## Proximity partners of p62/SQSTM1 in human HEK293T cells by APEX labelling

p62 (SQSTM1) is an autophagy receptor that binds ubiquitinated cargo and delivers it to autophagosomes, and it also binds KEAP1 to regulate the oxidative stress response. Here an APEX peroxidase fused to p62 was expressed in HEK293T cells to biotinylate nearby proteins, which were captured on streptavidin and compared with captures from cells expressing APEX alone. The study links p62 to micronuclei, proposing that it limits their ESCRT-mediated nuclear envelope repair by sending ESCRT components for autophagic degradation.

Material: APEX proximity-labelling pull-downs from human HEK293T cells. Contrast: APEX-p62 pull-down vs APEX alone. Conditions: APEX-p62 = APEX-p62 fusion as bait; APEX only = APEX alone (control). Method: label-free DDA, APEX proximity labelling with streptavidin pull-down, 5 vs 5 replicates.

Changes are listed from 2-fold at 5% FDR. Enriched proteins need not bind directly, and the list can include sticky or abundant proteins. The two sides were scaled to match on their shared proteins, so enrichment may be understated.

Of 1856 proteins compared, 61 were enriched.

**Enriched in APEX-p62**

| gene name | factor | replicates agreeing |
| --- | --- | --- |
| SQSTM1 | 140-fold | 5/5 |
| NBR1 | 6.9-fold | 5/5 |
| VPS37B | 5.7-fold | 5/5 |
| UBQLN2 | 4.2-fold | 4/4 |
| VAMP7 | 3.3-fold | 4/4 |
| TSG101 | 3-fold | 5/5 |
| STOML2 | 3-fold | 5/5 |
| CYC1 | 3-fold | 5/5 |
| CCDC50 | 2.9-fold | 4/4 |
| ATP5MF | 2.9-fold | 4/4 |
| H2AC14/H2AC12/H2AJ/… | 2.8-fold | 5/5 |
| KEAP1 | 2.8-fold | 5/5 |
| CRKL | 2.8-fold | 5/5 |
| RPL19 | 2.7-fold | 5/5 |
| UQCRB | 2.7-fold | 4/4 |
| NDUFB10 | 2.7-fold | 5/5 |
| EPS15 | 2.7-fold | 4/4 |
| UQCR10 | 2.6-fold | 5/5 |
| RPS27A/UBC | 2.6-fold | 5/5 |
| TIMM50 | 2.6-fold | 4/4 |
| CALR | 2.5-fold | 4/4 |
| UQCRC1 | 2.5-fold | 5/5 |
| MRPL34 | 2.4-fold | 5/5 |
| PDCD6 | 2.4-fold | 5/5 |
| SCAMP3 | 2.4-fold | 4/4 |
| RPL36A/RPL36AL | 2.4-fold | 5/5 |
| EPS15L1 | 2.4-fold | 4/4 |
| AARS2 | 2.4-fold | 5/5 |
| NDUFC2/NDUFC2-KCTD14 | 2.4-fold | 5/5 |
| COX6B1 | 2.3-fold | 4/4 |
| TUFM | 2.3-fold | 5/5 |
| LMAN2 | 2.3-fold | 5/5 |
| ATP5PO | 2.3-fold | 5/5 |
| LMAN1 | 2.3-fold | 4/4 |
| STX7 | 2.3-fold | 4/4 |
| TOLLIP | 2.3-fold | 5/5 |
| GK/GK3 | 2.3-fold | 5/5 |
| MT-ND2 | 2.2-fold | 5/5 |
| PMPCB | 2.2-fold | 5/5 |
| COX5A | 2.2-fold | 4/4 |
| DNAJA3 | 2.2-fold | 5/5 |
| NDUFS3 | 2.2-fold | 5/5 |
| MT-CO2 | 2.2-fold | 5/5 |
| PDHA1 | 2.2-fold | 5/5 |
| TSFM | 2.1-fold | 5/5 |
| UQCRFS1/UQCRFS1P1 | 2.1-fold | 5/5 |
| RTRAF | 2.1-fold | 4/4 |
| H2BC21/H2BC3/H2BC17/… | 2.1-fold | 5/5 |
| APOO | 2.1-fold | 4/4 |
| STAM | 2.1-fold | 4/4 |
| HGS | 2.1-fold | 5/5 |
| TM9SF3 | 2.1-fold | 5/5 |
| RPL27 | 2-fold | 5/5 |
| LAMP2 | 2-fold | 5/5 |
| AZI2 | 2-fold | 5/5 |
| IMMT | 2-fold | 5/5 |
| COX7A2 | 2-fold | 5/5 |
| MRPL10 | 2-fold | 4/4 |

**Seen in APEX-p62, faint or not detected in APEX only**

| symbol | replicates detected |
| --- | --- |
| TMEM59 | 4/5 |
| CALCOCO2 | 4/5 |
| NDFIP2 | 4/5 |

Alongside the bait itself, the enriched proteins include well-known p62 partners: the fellow autophagy receptors NBR1 and CALCOCO2 (NDP52), ubiquilin-2 and KEAP1. The ESCRT-I subunits TSG101 and VPS37B, together with the endocytic adaptors EPS15 and EPS15L1, are also enriched, which fits the proposed link between p62 and ESCRT turnover. Several respiratory chain and other mitochondrial proteins are modestly enriched too; these may be true neighbours or nonspecific labelling.